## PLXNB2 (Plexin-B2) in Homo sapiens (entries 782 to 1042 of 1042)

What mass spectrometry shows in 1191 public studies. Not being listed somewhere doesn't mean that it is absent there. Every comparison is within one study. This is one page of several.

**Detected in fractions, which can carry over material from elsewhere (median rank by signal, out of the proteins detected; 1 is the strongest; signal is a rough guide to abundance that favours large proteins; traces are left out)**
* brain microvascular endothelial cells, extracellular vesicles (Homo sapiens with Escherichia coli) | rank 340 of 1200 (1 study)
* trophectoderm stem cells, nanovesicles | rank 450 of 2100 (1 study)
* RL95-2 cells, extracellular vesicles | rank 380 of 1400 (1 study)
* pancreatic cancer cell lines, culture medium | rank 540 of 2900 (2 studies, 150 to 940)
* angular gyrus, sarkosyl-insoluble fraction | rank 870 of 7500 (1 study)
* BxPC-3 cells, culture medium | rank 520 of 2600 (1 study)
* IMR-5 cells, plasma membrane | rank 700 of 4500 (1 study)
* neuroblastoma xenograft, plasma membrane | rank 680 of 4300 (1 study)
* MDA-MB-231 cells, mitochondria | rank 480 of 2100 (1 study)
* PC-3 cells, membranes | rank 720 of 4600 (1 study)
* NB-EBC1 cells, plasma membrane | rank 750 of 5000 (1 study)
* LS1034 cells, culture medium | rank 800 of 5700 (1 study)
* COLO 205 cells, culture medium | rank 510 of 2200 (1 study)
* glioblastoma cells, mitochondria-associated membranes | rank 950 of 7500 (1 study)
* pancreatic ductal adenocarcinoma cells, secretome | rank 610 of 3100 (1 study)
* ARPE-19 cells, late endosomes | rank 540 of 2400 (1 study)
* blood plasma, depleted of abundant proteins | rank 570 of 2600 (2 studies, 560 to 580)
* NBL-S cells, plasma membrane | rank 820 of 4800 (1 study)
* cancer-associated fibroblasts, culture medium | rank 760 of 4100 (1 study)
* bone marrow mesenchymal stromal cells, culture medium | rank 530 of 1900 (1 study)
* MDA-MB-231 cells, culture medium | rank 640 of 2800 (2 studies, 610 to 670)
* NGP cells, plasma membrane | rank 900 of 5500 (1 study)
* HCT116 cells, culture medium | rank 610 of 2400 (2 studies, 560 to 660)
* colorectal cancer cell lines, culture medium | rank 800 of 4100 (1 study)
* appendix, lysosome-enriched fraction | rank 580 of 2100 (1 study)
* skin, amyloid fibril extract | rank 550 of 1900 (1 study)
* kidney tubulointerstitium, cellular fraction | rank 590 of 2000 (1 study)
* stem cells from human exfoliated deciduous teeth, culture medium | rank 620 of 2100 (1 study)
* SK-N-AS cells, plasma membrane | rank 900 of 4400 (1 study)
* nasal epithelial cells, mucus | rank 880 of 4000 (1 study)
* bronchial epithelial cells, mucus | rank 890 of 4000 (1 study)
* IMR-90 cells, insoluble fraction | rank 1200 of 7300 (1 study)
* U2OS cells, mitochondrial membranes | rank 880 of 3600 (1 study)
* myotubes, culture medium | rank 730 of 2500 (1 study)
* HCT116 cells, mitochondria | rank 770 of 2700 (1 study)
* fetal cortex cerebroids, insoluble extracellular matrix fraction | rank 750 of 2500 (1 study)
* engineered vascular tissue, soluble extract | rank 1400 of 8100 (1 study)
* MM.1S cells, cell surface | rank 830 of 2900 (1 study)
* lung cancer cell lines, culture medium | rank 990 of 4100 (1 study)
* kidney organoids, cellular fraction | rank 1000 of 4100 (1 study)
* HCT116 cells, nucleus | rank 1100 of 4700 (1 study)
* angular gyrus, Sarkosyl-soluble fraction | rank 1100 of 4000 (1 study)
* engineered vascular tissue, ECM-enriched extract (guanidine) | rank 1800 of 7800 (1 study)
* cerebral cortex, synaptoneurosomes | rank 1500 of 5400 (1 study)
* HEK293T cells, microsomes | rank 1700 of 6400 (1 study)
* IMR-90 cells, soluble fraction | rank 2000 of 7100 (1 study)

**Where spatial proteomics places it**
* plasma membrane | U2OS cells, Flp-In 293 cells, MRC-5 cells, fibroblasts, HFFF2 cells, HCC827 cells, liver, HEK293 cells, SGBS preadipocytes, THP-1 cells, iNeurons, CFBE41o- cells, A549 cells

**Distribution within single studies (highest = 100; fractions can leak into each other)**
* upper aerodigestive tract cancer cell lines 100, kidney cancer cell lines 96, esophagus cancer cell lines 88, biliary tract cancer cell lines 86, down to haematopoietic and lymphoid cancer cell lines 28
* RERF-LC-KJ cells 100, ABC-1 cells 71, PC-3 cells 14
* hCMEC/D3 cells plasma membrane 100, hCMEC/D3 cells crude membranes 56, HBMEC/ciB cells plasma membrane 16, HBMEC/ciB cells crude membranes 11
* SK-BR-3 cells 100, HCC70 cells 98, HCC1569 cells 68, HCC1937 cells 62, down to HCC1187 cells 31
* HCC1419 cells 100, T47D cells 83, HCC1143 cells 68, BT-20 cells 68, down to MDA-MB-157 cells 32
* hepatic stellate cells 100, Kupffer cells 58, hepatocytes 27, liver sinusoidal endothelial cells 13
* foreskin fibroblasts 100, embryoid bodies 46, induced pluripotent stem cells 34
* HT-29 cells 100, RKO cells 45, induced pluripotent stem cells 41
* foreskin fibroblasts 100, embryoid bodies 63, embryonic stem cells 55
* BV-173 cells cell surface 100, SEM cells cell surface 99, REH cells cell surface 92, TOM-1 cells cell surface 76, down to SUP-B15 cells cell surface 28
* SKM-1 cells 100, SD-1 cells 93, THP-1 cells 91, ML-2 cells 82, down to U-937 cells 2
* SK-MEL-1 cells 100, G-361 cells 93, SK-MEL-3 cells 90, RPMI-7951 cells 87, down to SH-4 cells 28
* ALL-PO cells 100, Kasumi-10 cells 65, MHH-CALL-4 cells 57, 380 cells 50, down to Jurkat cells 11
* MDA-MB-453 cells extracellular vesicles 100, ZR-75 cells extracellular vesicles 47, MDA-MB-231 cells extracellular vesicles 27, MCF7 cells extracellular vesicles 23
* SU.86.86 cells 100, KYSE-270 cells 82, COR-L24 cells 80, TT cells 38
* foreskin fibroblasts 100
* fractions of trophectoderm stem cells: extracellular vesicles 100, nanovesicles 13, whole 4
* CAL-33 cells 100, SK-N-AS cells 20, HEK293T cells 14, Jurkat cells 5
* U2OS cells 100, RPE1 cells 84, HCT116 cells 59, HEK293T cells 19
* PLC/PRF/5 cells 100, Hep3B cells 90, SNU-387 cells 84, Huh7 cells 67, down to SNU-182 cells 44
* A431 cells 100, NCI-H1975 cells 31, LPS141 cells 30, NCI-H2030 cells 25, down to SK-MEL-2 cells 3
* SW1990 cells 100, AsPC-1 cells 82, HPAC cells 82, Panc 10.05 cells 63, down to PANC-1 cells 25
* LNCaP cells 100, U2OS cells 85, GAMG cells 66, A549 cells 50, down to K562 cells 4
* PLC/PRF/5 cells 100, Hep3B cells 90, SNU-387 cells 84, Huh7 cells 68, down to SNU-182 cells 44
* NCI-H1437 cells culture medium 100, NCI-H1975 cells culture medium 62, NCI-H23 cells culture medium 33
* SK-OV-3 cells 100, IGROV1 cells 90, JHOC-5 cells 89, NIH:OVCAR-3 cells 88, down to A2780 cells 33
* NOMO-1 cells 100, K562 cells 33, MOLM-16 cells 12
* fractions of HEK293T cells: REEP5-positive ER membrane vesicles 100, microsomes 26, whole 10
* fractions of HEK293T cells: SEC61b-positive ER membrane vesicles 100, microsomes 49, whole 34

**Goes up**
* 6 Gy irradiation (48 h) vs untreated, in PBRM1 knockout cells [human 1BR3-hTERT immortalized fibroblasts]: 1.8× (n=2)
* vemurafenib (24 h) vs untreated [human A375 melanoma cells]: 1.6× (n=3)
* riboflavin-deficient vs 1 µM riboflavin medium, 144 h [human A375 melanoma cells]: 1.6× (n=5)
* gefitinib (48 h) vs untreated, both with control siRNA [human A431 epidermoid carcinoma cells]: 1.3× (n=3)
* dexamethasone (1 µM, 48 h) vs untreated [human A549 lung adenocarcinoma cells]: 1.6× (n=4)
* 4 Gy ionizing radiation vs unirradiated, both control siRNA [human A549 lung carcinoma cells]: 1.7× (n=3)
* EBV infection (4 days) vs uninfected [primary B cells isolated from human peripheral blood and cultured]: 2.8× (n=3)
* EBV infection (7 days) vs uninfected [primary B cells isolated from human peripheral blood and cultured]: 4.2× (n=3)
* EBV infection (14 days) vs uninfected [primary B cells isolated from human peripheral blood and cultured]: 5.7× (n=3)
* EBV infection (28 days) vs uninfected [primary B cells isolated from human peripheral blood and cultured]: 6.7× (n=3)
* tazemetostat vs DMSO, wild-type HIV-1 infection [human CD4+ T cells infected in vitro with wild-type HIV-1]: 2.2× (n=6)
* day 25 vs day 0 of differentiation [human cerebral organoids derived from stem cells]: 1.7× (n=4)
* day 43 vs day 0 of differentiation [human cerebral organoids derived from stem cells]: 1.7× (n=4)
* day 70 vs day 0 of differentiation [human cerebral organoids derived from stem cells]: 1.5× (n=4)
* day 120 vs day 0 of differentiation [human cerebral organoids derived from stem cells]: 1.4× (n=4)
* 1% O2 vs 20% O2 for 7 days [primary human coronary artery endothelial cells cultured for 7 days]: 2× (n=5)
* cortical organoids (IDMA medium) vs undifferentiated iPSCs [10-week cortical organoids differentiated from human induced pluripotent stem cells vs human induced pluripotent stem cells (UCLiOO017-A-1 line)]: 1.6× (n=3)
* cortical organoids (BrainPhys medium) vs undifferentiated iPSCs [10-week cortical organoids differentiated from human induced pluripotent stem cells vs human induced pluripotent stem cells (UCLiOO017-A-1 line)]: 2× (n=3)
* STM METTL3 inhibitor vs DMSO [cultured human cells]: 1.4× (n=4)
* 60 days of differentiation vs undifferentiated stem cells [human neocortex-derived neuroepithelial stem cell cultures]: 2.1× (n=3)
* 90 days of differentiation vs undifferentiated stem cells [human neocortex-derived neuroepithelial stem cell cultures]: 1.9× (n=3)
* 120 days of differentiation vs undifferentiated stem cells [human neocortex-derived neuroepithelial stem cell cultures]: 1.9× (n=2)
* embryoid body differentiation vs undifferentiated stem cells [embryoid bodies differentiated from human H9 embryonic stem cells vs human H9 embryonic stem cells]: 1.3× (n=3)
* V8 protease (24 h) vs vehicle control [culture medium of human HaCaT keratinocytes]: 4.4× (n=5)
* gefitinib-resistant HCC827/GR vs parental HCC827 [human HCC827 lung adenocarcinoma cells]: 1.6× (n=3)
* MRPS27 knockout vs wild type [human HEK293 cells]: 2× (n=4)
* ATP5MG-tFT vs ILE-Deg-tFT expression [human HEK293 Flp-In T-REx cells]: 1.8× (n=4)
* chronic heat stress 39 °C for 4 days vs 37 °C, wild type [human HEK293T cells]: 1.7× (n=3)
* chronic heat stress 39 °C for 4 days vs 37 °C, Hsp90α knockout [human HEK293T cells]: 1.8× (n=3)
* chronic heat stress 39 °C for 4 days vs 37 °C, Hsp90β knockout [human HEK293T cells]: 1.6× (n=3)
* TSPAN2 overexpression vs CD63 overexpression [extracellular vesicles from human HEK-293T cells]: 1.8× (n=3)
* cPDS vs untreated [human HEK293T cells]: 1.5× (n=5)
* DMAC1 knockout vs wild type [human HEK293T cells]: 1.6× (n=3)
* NDUFAF1 knockout vs wild type [human HEK293T cells]: 1.7× (n=3)
* serum-free substitute vs fetal bovine serum at seeding, 3 weeks culture [3D spheroids of primary human hepatocytes]: 1.6× (n=4)
* miR-940 overexpression vs control pre-miR transfection [human HT-1080 fibrosarcoma cells]: 2× (n=4)
* Ngn2-induced neurons (18 days) vs hiPSCs [human hiPSC-derived Ngn2-induced neurons vs human hiPSCs]: 3.5× (n=2)
* day 2 vs day 0 of neuronal differentiation [H9 human embryonic stem cells differentiating into induced neurons by NGN2 induction]: 1.5× (n=2)
* day 4 vs day 0 of neuronal differentiation [H9 human embryonic stem cells differentiating into induced neurons by NGN2 induction]: 1.4× (n=2)
* day 6 vs day 0 of neuronal differentiation [H9 human embryonic stem cells differentiating into induced neurons by NGN2 induction]: 1.5× (n=2)
* day 8 vs day 0 of neuronal differentiation [H9 human embryonic stem cells differentiating into induced neurons by NGN2 induction]: 1.4× (n=2); this study has 2 more such comparisons
* pro-fibrotic conditions (no bFGF, higher seeding density) vs control (bFGF) [decellularized extracellular matrix deposited by iPSC-derived cardiac fibroblasts]: 2.2× (n=3)
* day 60 vs day 5 of maturation, wild type [human iPSC-derived cardiomyocytes]: 2.8× (n=3)
* day 60 vs day 5 of maturation, cTnC D65A mutant [human iPSC-derived cardiomyocytes]: 3.6× (n=3)
* day 17 of differentiation vs day 0 [human induced pluripotent stem cells differentiated into keratinocytes in culture]: 3.6× (n=5)
* day 5 vs day 0 of doxycycline-induced NGN3 differentiation [human NGN3-inducible iPSC-derived neurons (NGN3m line) differentiated in culture]: 3.2× (n=3)
* day 5 vs day 3 of doxycycline-induced NGN3 differentiation [human NGN3-inducible iPSC-derived neurons (NGN3m line) differentiated in culture]: 1.9× (n=3)
* day 7 of differentiation vs day 0 iPSCs [human Ff-I01 iPSCs differentiated into hepatocyte-like cells in 2D culture]: 1.5× (n=3)
* day 9 of differentiation vs day 0 iPSCs [human Ff-I01 iPSCs differentiated into hepatocyte-like cells in 2D culture]: 1.6× (n=3)
* day 11 of differentiation vs day 0 iPSCs [human Ff-I01 iPSCs differentiated into hepatocyte-like cells in 2D culture]: 1.8× (n=3)
* day 13 of differentiation vs day 0 iPSCs [human Ff-I01 iPSCs differentiated into hepatocyte-like cells in 2D culture]: 2.1× (n=3); this study has 2 more such comparisons
* pitavastatin (24 h) vs DMSO, in BRAF-inhibitor resistant cells [human K029A melanoma cells]: 1.3× (n=3)
* day 15 of differentiation vs day 0, wild type [human LUHMES cells differentiated towards neurons in culture]: 2.4× (n=3)
* palbociclib (7 days) vs DMSO, in serum-containing medium [human MDA-MB-231 breast cancer cells]: 2× (n=2)
* palbociclib (7 days) vs DMSO, serum-free medium for the last 24 h [human MDA-MB-231 breast cancer cells]: 1.7× (n=3)
* doxycycline-induced CTTN knockdown vs uninduced [Mel-167 circulating melanoma tumor cell line with doxycycline-inducible CTTN shRNA]: 1.8× (n=3)
* doxycycline-induced EWSR1-FLI1 knockdown vs untreated [human MHH-ES-1 Ewing sarcoma cells with doxycycline-inducible EWSR1-FLI1 shRNA]: 1.7× (n=3)
* IGF1 supplementation vs none, day 3 of differentiation [primary human myotubes differentiated in culture from skeletal muscle myoblasts in serum-free medium]: 1.6× (n=4)
* IGF1 supplementation vs none, day 5 of differentiation [primary human myotubes differentiated in culture from skeletal muscle myoblasts in serum-free medium]: 2.1× (n=4)
* IGF1 supplementation vs none, day 7 of differentiation [primary human myotubes differentiated in culture from skeletal muscle myoblasts in serum-free medium]: 2× (n=4)
* IGF1 supplementation vs none, day 8 of differentiation [primary human myotubes differentiated in culture from skeletal muscle myoblasts in serum-free medium]: 2× (n=4); this study has 4 more such comparisons
* DOT1L inhibitor plus EZH2 inhibitor vs DMSO [human OCI-Ly18 diffuse large B cell lymphoma cells]: quantified only in Combination (n=4)
* RMC-7977 (168 h) vs DMSO [human PANC-1 pancreatic cancer cells]: 1.7× (n=3)
* pancreatoblastoma vs normal [formalin-fixed paraffin-embedded pancreas tissue from people]: 1.5× (n=9)
* pancreatic ductal adenocarcinoma vs normal [formalin-fixed paraffin-embedded pancreas tissue from people]: 2.9× (n=9)
* 5 uM brequinar (24 h) vs DMSO [human PaTu-8988T pancreatic cancer cells]: 1.3× (n=3)
* day 3 vs day 0 of neuronal induction, 2D culture [human ReNcell neural stem cells differentiated into neurons]: 1.5× (n=2)
* day 8 vs day 0 of neuronal induction, 2D culture [human ReNcell neural stem cells differentiated into neurons]: 1.8× (n=2)
* day 18 vs day 0 of neuronal induction, 2D culture [human ReNcell neural stem cells differentiated into neurons]: 1.6× (n=2)
* day 3 vs day 0 of neuronal induction, 3D culture [human ReNcell neural stem cells differentiated into neurons]: 1.4× (n=2); this study has 2 more such comparisons
* retinoic acid in 10% FBS for 6 days vs undifferentiated [human SH-SY5Y neuroblastoma cells]: 1.9× (n=3)
* retinoic acid then retinoic acid plus TPA in 10% FBS for 6 days vs undifferentiated [human SH-SY5Y neuroblastoma cells]: 1.8× (n=3)
* 3D culture vs 2D culture [human SK-HEP-1 hepatocellular carcinoma cells]: 1.6× (n=4)
* 4 days vs 0 min of differentiation [human pluripotent stem cells differentiating into cerebral organoids]: 1.4× (n=4)
* 8 days vs 0 min of differentiation [human pluripotent stem cells differentiating into cerebral organoids]: 1.6× (n=4)
* semantic dementia vs non-demented controls [laser-microdissected grey matter of temporal cortex from human post-mortem brain]: 1.7× (n=22)

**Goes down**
* adrenocortical tumour vs normal adrenal tissue [adrenal gland tissue from children]: 1.6× (n=32)
* 0.1% blood spike-in vs no blood [cerebrospinal fluid from human donors]: 1.7× (n=4)
* 1% blood spike-in vs no blood [cerebrospinal fluid from human donors]: 4.7× (n=4)
* subarachnoid hemorrhage vs control [cerebrospinal fluid from human patients]: 1.4× (n=4)
* primary colorectal carcinoma vs normal adjacent mucosa [colon tissue of patients with metastatic colorectal cancer]: 2.2× (n=4)
* neurons vs neural progenitor cells [cortical neurons differentiated from human induced pluripotent stem cells vs neural progenitor cells differentiated from human induced pluripotent stem cells]: 1.7× (n=6)
* DTT vs no DTT, both with PDGF [human dermal fibroblasts]: 1.6× (n=3)
* rosiglitazone vs solvent control [adipocytes differentiated in culture from stromal vascular fraction cells of human subcutaneous adipose tissue]: 1.9× (n=7)
* toxic epidermal necrolysis vs healthy skin [pan-cytokeratin-positive keratinocytes laser-microdissected from FFPE skin biopsies of people]: 1.6× (n=5)
* eosinophilic esophagitis vs healthy control [esophageal epithelial biopsies from adults]: 1.7× (n=10)
* invasive carcinoma vs FOXJ1-negative epithelium [laser-microdissected epithelial cells from human fallopian tube lesions and high-grade serous carcinoma]: 1.6× (n=6)
* 20 µM berberine vs DMSO control [human HCT116 colon cancer cells]: 2.1× (n=3, technical repeats)
* hypoxia (1% O2, 1 week) vs normoxia (21% O2) [human HEK293 wild-type cells]: 1.5× (n=3)
* TSPAN3 overexpression vs CD63 overexpression [extracellular vesicles from human HEK-293T cells]: 1.5× (n=3)
* HNF4A DNA-binding domain deletion vs wild type, at day 16 [immature hepatocytes (day 16 of differentiation) derived from human embryonic stem cells]: 2.2× (n=4)
* HCMV infection (48 h) vs mock, in wild-type cells [human HFF-1 foreskin fibroblasts]: 1.8× (n=4)
* HCMV infection (72 h) vs mock, in wild-type cells [human HFF-1 foreskin fibroblasts]: 1.9× (n=4)
* HCMV infection (48 h) vs mock, in ZAP knockout cells [human HFF-1 foreskin fibroblasts]: 1.7× (n=4)
* HCMV infection (72 h) vs mock, in ZAP knockout cells [human HFF-1 foreskin fibroblasts]: 1.9× (n=4)
* vaccinia virus infection (18 h) vs mock [human HFFF-TERT fibroblasts, cell-surface glycoprotein enrichment]: 1.6× (n=2)
* iPSC 201B7 vs parental dermal fibroblasts [human induced pluripotent stem cells 201B7 vs human dermal fibroblasts HDF1388 in culture]: 5.3× (n=3)
* JC polyomavirus infection (day 14) vs mock infection [small extracellular vesicles from the supernatant of human iPSC-derived astrocytes]: 1.7× (n=4)
* JC polyomavirus infection (day 21) vs mock infection [small extracellular vesicles from the supernatant of human iPSC-derived astrocytes]: 1.7× (n=4)
* JC polyomavirus infection (day 28) vs mock infection [small extracellular vesicles from the supernatant of human iPSC-derived astrocytes]: 1.8× (n=4)
* day 1 vs day 0 of doxycycline-induced NGN3 differentiation [human NGN3-inducible iPSC-derived neurons (NGN3m line) differentiated in culture]: quantified only in Day 0 (n=3)
* ATP6V1E1 knockdown vs non-targeting control [lysosomes isolated by Lyso-IP from human K562 CRISPRi cells (total lysosomal extract)]: 1.3× (n=3)
* imatinib-resistant ImR vs parental K562, both drug-free [human K562 chronic myeloid leukemia cells and their imatinib-resistant derivative ImR]: 1.4× (n=4)
* liver metastasis vs normal adjacent colon mucosa [liver tissue of patients with metastatic colorectal cancer vs colon tissue of patients with metastatic colorectal cancer]: 2× (n=4)
* M1 macrophages vs monocytes [monocyte-derived myeloid cells from healthy human blood donors vs monocytes from healthy human blood donors]: 1.6× (n=3)
* long-term estrogen-deprived (LTED) vs parental, both serum-starved and unstimulated [human MCF7 breast cancer cells]: 1.6× (n=3)
* tamoxifen-resistant (TAMR) vs parental, both serum-starved and unstimulated [human MCF7 breast cancer cells]: 1.6× (n=3)
* long-term estrogen deprivation vs parental regular medium [human MCF7 breast cancer cells]: 1.8× (n=3)
* PLXNB2 siRNA knockdown vs control siRNA, both as clusters [human MDA-MB-231 breast cancer cells]: 4.8× (n=3)
* Plasmax vs DMEM culture medium [human MDA-MB-231BR breast cancer cells]: quantified only in DMEM (n=3)
* signet ring carcinoma cells vs non-cancerous epithelial cells [laser-microdissected cells from formalin-fixed prostate tissue of a patient with signet ring cell carcinoma]: 1.7× (n=3)
* periprosthetic joint infection vs non-infectious arthroplasty failure [sonicate fluid from arthroplasty components removed at revision surgery from people]: 3.2× (n=24)

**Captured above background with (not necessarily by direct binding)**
* anti-PP4C vs IgG, control shRNA [immunoprecipitates from human 59M ovarian cancer cells]: quantified only in ctrl PP4C IP (n=3)
* HA-calnexin pull-down vs HA tag alone, mock-infected [anti-HA pull-downs from human A549 cells constitutively expressing HA-tagged proteins]: quantified only in CNX mock (n=4)
* HA-SARS-CoV-2 ORF3 pull-down vs control pull-down [anti-HA pull-downs from human A549 cells expressing HA-tagged viral proteins]: 4.5× (n=4)
* anti-PD-L1 proximity biotinylation pull-down vs IgG1 isotype control [streptavidin pull-downs of surface proximity-biotinylated proteins from human BLM melanoma cells]: 3.8× (n=3)
* cetuximab (EGFR) pull-down vs mouse IgG, CL68 cells [immunoprecipitates from human CL68 lung adenocarcinoma cells (EGFR Del19/T790M)]: 18× (n=3)
* biotin vs no biotin in MyrPalm-BirA* cells [streptavidin pull-downs from sucrose-gradient fractions of human cells expressing MyrPalm-BirA*]: quantified only in MyrPalm plus biotin (n=3)
* MyrPalm-BirA* with biotin vs non-targeted BirA* [streptavidin pull-downs from sucrose-gradient fractions of human cells expressing MyrPalm-BirA* vs streptavidin pull-downs from sucrose-gradient fractions of human cells expressing BirA*]: quantified only in MyrPalm plus biotin (n=2)
* APEX2-ILK induced vs not induced [streptavidin pull-downs of BN2-labeled proteins from human cells with doxycycline-inducible APEX2-ILK]: 4.7× (n=3)
* furan-biotin BF with NBS oxidation vs DMSO only [avidin pull-downs from cultured human epithelial cells surface-labelled on ice]: quantified only in BF + NBS (n=3)
* furan-biotin BF6 with NBS oxidation vs DMSO only [avidin pull-downs from cultured human epithelial cells surface-labelled on ice]: quantified only in BF6 + NBS (n=3)
* x-alk-IAA probe with UV vs without UV [neutravidin pull-downs of clicked probe-labeled proteins from human epithelial cancer cells]: quantified only in x-alk-IAA UV (n=4)
* PIH1D1 BioID vs EGFP BioID, with FBS [streptavidin pull-downs of BioID-labelled proteins from human Flp-In T-REx 293 cells]: quantified only in PIH1D1 FBS (n=3)
* EPHB6-BirA*-FLAG pull-down vs YFP-BirA*-FLAG control [streptavidin pull-downs from human Flp-In T-REx HEK293 cells expressing BirA* fusion proteins, treated with tetracycline and biotin]: 12× (n=3)
* LYN-miniTurbo pull-down vs GFP-miniTurbo, both DMSO [streptavidin pull-downs of miniTurbo proximity labelling in human Flp-In T-REx 293 cells]: 3.7× (n=3)
* biotinylated glycoproteins vs non-biotinylated background, parental cells [cell surface of human 293T cells]: 680× (n=4)
* biotinylated glycoproteins vs non-biotinylated background, TECPR2 mutant cells [cell surface of human 293T cells]: 490× (n=4)
* PLD3-FLAG pull-down vs untagged PLD3 control [anti-FLAG pull-downs from human HEK293T cells co-expressing PLD3 and FICD]: quantified only in PLD3-FLAG bait (n=3)
* EPHA2-BirA*-FLAG BioID vs YFP-BirA*-FLAG control [streptavidin pull-downs from human HEK293 T-REx cells expressing BirA*-FLAG fusions, induced with tetracycline and treated with biotin]: 11× (n=3)
* Flag-UBL3 pull-down vs Flag empty vector [anti-FLAG pull-downs from human MDA-MB-231 cells]: 6× (n=3)
* Flag-UBL3 pull-down vs Flag-UBL3 C113/114A mutant pull-down [anti-FLAG pull-downs from human MDA-MB-231 cells]: quantified only in Flag-UBL3 (n=3)
* TLR7 probe vs IgG control [streptavidin pull-downs of cell-surface proximity-labelled human MEL562 melanoma cells]: 64× (n=3)
* biotin-labelled surface pull-down vs no-biotin control [surface-biotinylated proteins from human NCH82 glioblastoma cells]: quantified only in NCH82 biotin (n=3)
* endocytosed biotinylated capture vs control capture, hypoxia [streptavidin pull-downs from patient-derived glioblastoma culture U3047MG]: 8.2× (n=3)
* surface-biotinylated capture vs control capture, hypoxia [streptavidin pull-downs from patient-derived glioblastoma culture U3017MG]: 6.2× (n=3)
* surface biotinylation pull-down vs non-biotinylated control [KMT2A-rearranged B-cell precursor acute lymphoblastic leukemia patient-derived xenograft cells isolated from spleens of NSG mice]: quantified only in Biotinylated (n=11)
* HILPDA-TurboID pull-down vs NES-TurboID pull-down [streptavidin pull-downs from human RCC4 clear cell renal carcinoma cells expressing TurboID fusions]: quantified only in HILPDA bait (n=2)
* basolateral biotinylated pull-down vs non-biotinylated background [NeutrAvidin pull-downs from polarized human T84 cell monolayers on transwell inserts]: 36× (n=4)
* MCL1 pull-down vs control IgG, in control siRNA cells [immunoprecipitates from human U2OS cells]: quantified only in MCL1 IP, control siRNA (n=3)
* MCL1 pull-down vs control IgG, in HUWE1 siRNA cells [immunoprecipitates from human U2OS cells]: quantified only in MCL1 IP, HUWE1 knockdown (n=3)
* surface-biotinylated capture vs control capture, normoxia [streptavidin pull-downs from human U87MG glioma cells]: 20× (n=3)
* surface-biotinylated capture vs control capture, hypoxia [streptavidin pull-downs from human U87MG glioma cells]: 9.4× (n=3)
* endocytosed biotinylated capture vs control capture, normoxia [streptavidin pull-downs from human U87MG glioma cells]: 8.7× (n=3)
* endocytosed biotinylated capture vs control capture, hypoxia [streptavidin pull-downs from human U87MG glioma cells]: 6.1× (n=3)

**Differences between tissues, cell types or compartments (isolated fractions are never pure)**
* embryonal carcinoma cells vs foreskin fibroblasts [Homo sapiens]: quantified only in Fibroblasts (n=3)
* P1 subpopulation vs unfractionated bulk sEVs [Homo sapiens cardiac progenitor cells extracellular vesicles]: 3× higher (n=4)
* P1 vs P2 subpopulation [small extracellular vesicles from human cardiac progenitor cell cultures, SEC-separated]: 3.8× higher (n=4)
* isolated cerebral vessels vs bulk cortical tissue [cortical brain tissue of healthy adult humans]: 1.9× higher (n=4)
* supermeres vs extracellular vesicle pellet, 3D culture [conditioned medium of human DiFi colorectal cancer cells]: 3.8× higher (n=3)
* non-vesicular fraction vs small EVs [conditioned medium of human DiFi colorectal cancer cells grown in a 3D hollow-fiber bioreactor]: 37× lower (n=4)
* embryonic stem cells vs foreskin fibroblasts [Homo sapiens]: quantified only in Fibroblasts (n=3)
* fibroblasts vs embryonic stem cells [Homo sapiens]: 2.5× higher (n=3)
* fibroblastic foci vs IPF alveoli [laser-capture microdissected formalin-fixed lung tissue from humans]: 54× lower (n=12)
* fibroblasts vs iPSCs [Homo sapiens]: 2.9× higher (n=3)
* foreskin fibroblasts vs H9 embryonic stem cells [Homo sapiens]: 1.6× higher (n=3)
* foreskin fibroblasts vs HS980 embryonic stem cells [Homo sapiens]: 1.8× higher (n=3)
* nuclear vs cytoplasmic fraction, mock-infected [Homo sapiens foreskin fibroblasts]: 1.9× lower (n=3)
* HBMEC/ciB vs hCMEC/D3 plasma membrane [Homo sapiens plasma membrane]: 5.7× lower (n=3)
* plasma membrane vs crude membrane in hCMEC/D3 cells [Homo sapiens hCMEC/D3 cells]: 1.7× higher (n=3)
* plasma membrane vs whole cell lysate [Homo sapiens HEK293 cells]: 51× higher (n=3)
* microsomes vs cell lysate [human HEK293T cells expressing cleavable epitope-tagged REEP5]: 2.4× higher (n=3)
* microsomes vs cell lysate [human HEK293T cells expressing cleavable epitope-tagged SEC61b]: 1.4× higher (n=3)
* hepatic stellate cells vs hepatocytes [Homo sapiens]: 3.8× higher (n=3)
* HT-29 cells vs iPSCs [Homo sapiens]: 2.4× higher (n=3)
* CD44-negative GLAST-negative oligodendrocyte-like cells vs CD44-positive GLAST-positive astrocyte-like cells [sorted cells of the IDH1-mutant astrocytoma-derived line LGG275 after growth factor withdrawal]: 2.1× lower (n=3)
* MDA-MB-453 exosomes vs MCF7 exosomes [Homo sapiens extracellular vesicles]: 4.5× higher (n=4)
* monocytes vs CD8+ T cells [Homo sapiens]: quantified only in Monocytes (n=4)
* nucleus vs cytosol [human neural stem cells]: 1.9× higher (n=4)
* ductal organoids vs exocrine tissue [Homo sapiens]: 2.6× higher (n=2)
* stroma vs tumor epithelium [Homo sapiens]: 1.7× lower (n=15)
* small extracellular vesicles vs cell lysate [human SW480 colorectal cancer cells]: 13× higher (n=3)
* large extracellular vesicles vs cell lysate [human SW480 colorectal cancer cells]: 12× higher (n=3)
* small membrane-bound remnants vs cell lysate [human SW480 colorectal cancer cells]: 4.1× higher (n=3)
* small extracellular vesicles vs cell lysate [human SW620 colorectal cancer cells]: quantified only in SW620 sEV (n=3)
* large extracellular vesicles vs cell lysate [human SW620 colorectal cancer cells]: quantified only in SW620 lEV (n=3)
* small membrane-bound remnants vs cell lysate [human SW620 colorectal cancer cells]: quantified only in SW620 sMB-R (n=3)
* extruded nanovesicles vs whole cell lysate [Homo sapiens trophectoderm stem cells]: 2.6× higher (n=5)
* extracellular vesicles vs whole cell lysate [Homo sapiens trophectoderm stem cells]: 27× higher (n=6)
* white matter vs cortex in control brain [laser-microdissected formalin-fixed post-mortem human brain tissue]: 3.1× higher (n=3)

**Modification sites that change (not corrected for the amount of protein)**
* K1834 ubiquitylation (GlyGly on lysine) (O15031): atrial fibrillation vs sinus rhythm [left atrial appendage tissue of patients undergoing cardiac valve surgery]: 1.7× higher (n=3)
* S1244 phosphorylation (O15031): CRP-XL (10 µg/ml, 5 min) vs resting [washed blood platelets from healthy adult volunteers]: 4.2× higher (n=5)
* S1244 phosphorylation (O15031): 10% serum (10 min) vs untreated [human ML-1 cells]: 1.7× higher (n=4)
* S1570 phosphorylation (O15031): kinase-dead DYRK1A(K188R)-SFB vs wild-type DYRK1A-SFB overexpression [human RPE-1 retinal pigment epithelial cells]: 1.4× lower (n=4)
* Y1621 phosphotyrosine (O15031): CRP-XL (10 µg/ml, 5 min) vs resting [washed blood platelets from healthy adult volunteers]: 2× higher (n=5)